Pseudomonas aeruginosa Polyhydroxyalkanoate synthesis protein PhaF (phaF)

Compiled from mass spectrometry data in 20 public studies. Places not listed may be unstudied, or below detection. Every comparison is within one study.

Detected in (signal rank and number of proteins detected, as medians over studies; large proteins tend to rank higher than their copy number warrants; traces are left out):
- cultured cells | no. 150 of 2700 (14 studies, middle half 58 to 300)
- cultured cells (Pseudomonas aeruginosa with Pseudomonas phage WCHPA-P1) | no. 320 of 3400 (1 study)
- cultured cells (Pseudomonas aeruginosa with Pseudomonas phage phiKZ) | no. 300 of 3000 (2 studies, 260 to 340)
- intracellular in epithelial cells (Pseudomonas aeruginosa with Homo sapiens) | no. 660 of 4200 (1 study)
- pellicle biofilm | no. 740 of 1800 (1 study)

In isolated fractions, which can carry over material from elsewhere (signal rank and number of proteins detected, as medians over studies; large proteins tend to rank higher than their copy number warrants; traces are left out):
- cultured cells, extracellular vesicles | no. 42 of 1500 (2 studies, 24 to 59)
- cultured cells, polyphosphate granule-enriched pellet | no. 86 of 720 (1 study)
- cultured cells, cell surface | no. 240 of 930 (1 study)
- cultured cells, soluble fraction | no. 440 of 2200 (1 study)

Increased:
- hydrogen peroxide (2 h) vs untreated 2 h control — Pseudomonas aeruginosa clinical isolate LESB58 grown in cation-adjusted Mueller-Hinton broth — 2.1-fold (n=4)
- carbenicillin (4 h) vs untreated 4 h control — Pseudomonas aeruginosa clinical isolate LESB58 grown in cation-adjusted Mueller-Hinton broth — 5.3-fold (n=4)
- 10 µM D3 vs DMSO — Pseudomonas aeruginosa PAO1 cells — 1.6-fold (n=4)

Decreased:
- nutrient-replete growth vs 48 h nitrogen starvation — Pseudomonas aeruginosa UCBPP-PA14 cells in MOPS minimal medium — 8.9-fold (n=4)